## Mus musculus Gm21992 – Predicted gene 21992 [F7BGR7]

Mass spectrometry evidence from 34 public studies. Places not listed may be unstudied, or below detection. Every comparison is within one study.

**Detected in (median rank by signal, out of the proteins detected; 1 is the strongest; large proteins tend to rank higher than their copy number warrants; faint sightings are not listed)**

  bone marrow inflammatory monocytes; #1100 of 6700 (1 study)
  pancreatic epithelial cells; #1000 of 5400 (1 study)
  Th2 cells; #1300 of 7100 (1 study)
  somites; #1500 of 7500 (1 study)
  posterior presomitic mesoderm; #1500 of 7400 (1 study)
  anterior presomitic mesoderm; #1600 of 7500 (1 study)
  embryonic cerebral cortex; #1500 of 5300 (1 study)
  type II pneumocytes; #860 of 1600 (1 study)
  thoracic aorta; #2100 of 7900 (1 study)
  quadriceps muscle; #1600 of 4000 (1 study)
  mIMCD-3 cells; #1800 of 4700 (1 study)
  hypothalamus; #2100 of 6200 (2 studies, 1200 to 2900)
  kidney medullary cells; #2000 of 4200 (1 study)
  AML12 cells; #2000 of 4100 (1 study)
  pancreatic ductal adenocarcinoma xenograft (Homo sapiens with Mus musculus); #1700 of 2800 (1 study)
  MH22a cells; #2800 of 6300 (1 study)
  fibroblasts; #3200 of 7900 (1 study)
  NIH-3T3 cells; #3100 of 6800 (1 study)
  B cells; #3300 of 7500 (1 study)
  blood basophils; #2300 of 3700 (1 study)
  cortical neurons; #3600 of 8600 (1 study)
  cerebral cortex; #3300 of 7100 (2 studies, 3200 to 3500)
  hippocampus; #3600 of 7500 (4 studies, 2700 to 4800)
  Pfa1 cells; #2700 of 4100 (1 study)
  intestine; #3000 of 4500 (1 study)
  skin fibroblasts; #3600 of 5400 (1 study)
  brain; #3500 of 5100 (3 studies, 2700 to 3500)
  striatum; #4900 of 7800 (1 study)
  forebrain; #5100 of 7600 (1 study)
  MIN6 cells; #5600 of 8300 (1 study)

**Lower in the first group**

  Ant2 knockout vs wild type, in CD8 T cells from spleen of mice: quantified only in Wild type (n=5)
  postnatal day 5 vs day 2, in oocytes isolated from mouse ovaries: 1.9x (n=6)
  postnatal day 15 vs day 10, in oocytes isolated from mouse ovaries: 2.5x (n=6)